## CTHT_0049080 – Arginase in Chaetomium thermophilum

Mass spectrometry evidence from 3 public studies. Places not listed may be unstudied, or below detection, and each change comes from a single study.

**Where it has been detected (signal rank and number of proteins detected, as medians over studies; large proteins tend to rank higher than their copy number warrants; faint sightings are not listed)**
  cultured cells: no. 340 of 5000 (1 study)
  mycelium: no. 1700 of 3700 (1 study)

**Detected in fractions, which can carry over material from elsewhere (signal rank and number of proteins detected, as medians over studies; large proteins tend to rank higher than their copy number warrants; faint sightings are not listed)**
  cultured cells, high-molecular-weight SEC fractions: no. 490 of 3000 (1 study)